**Il33 (Interleukin-33) in Mus musculus**

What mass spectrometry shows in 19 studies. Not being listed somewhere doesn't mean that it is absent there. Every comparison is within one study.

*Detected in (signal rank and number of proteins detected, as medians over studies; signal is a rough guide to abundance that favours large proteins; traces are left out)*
• astrocytes: #1700 of 6200 (1 study)
• Hepa 1-6 cells: #1800 of 4500 (1 study)
• forebrain: #3100 of 7600 (1 study)
• striatum: #2900 of 5100 (1 study)
• thalamus: #3900 of 8800 (1 study)
• lung: #4200 of 8800 (2 studies, 3100 to 5400)
• midbrain: #3200 of 5100 (1 study)
• brain: #5300 of 8900 (4 studies, 4200 to 6000)
• brain endothelial cells: #4800 of 7200 (1 study)
• retina: #5300 of 7700 (1 study)

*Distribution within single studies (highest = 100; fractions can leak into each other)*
• dorsal spinal cord 100, sciatic nerve 54, dorsal root ganglion 9

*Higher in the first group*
• decellularized extracellular matrix of colon from mice; DSS colitis day 10 vs healthy: 4.1x (n=5)
• cultured mouse keratinocytes co-cultured with dermal fibroblasts; Foxn1 overexpression vs GFP control, both in normoxia: 12x
• cultured mouse keratinocytes co-cultured with dermal fibroblasts; Foxn1 overexpression vs GFP control, both in hypoxia: 1.7x
• back skin of adult mice; imiquimod with vehicle gel vs vehicle gel only: 3x (n=6)

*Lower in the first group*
• lungs of adult mice with doxycycline-inducible Nedd4-2 deletion in lung epithelial cells and littermate controls; pirfenidone vs vehicle in Nedd4-2 conditional knockout mice: 1.5x (n=8)
• back skin of adult mice; cligosiban vs vehicle gel, both with imiquimod: 1.9x (n=6)
• subcutaneous white adipose tissue of male C57BL/6J mice; cold (5 °C) vs thermoneutral (30 °C), 3 weeks: quantified only in sWAT thermoneutral (n=5)

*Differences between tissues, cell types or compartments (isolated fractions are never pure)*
• Mus musculus; dorsal spinal cord vs dorsal root ganglia: 12x higher (n=6)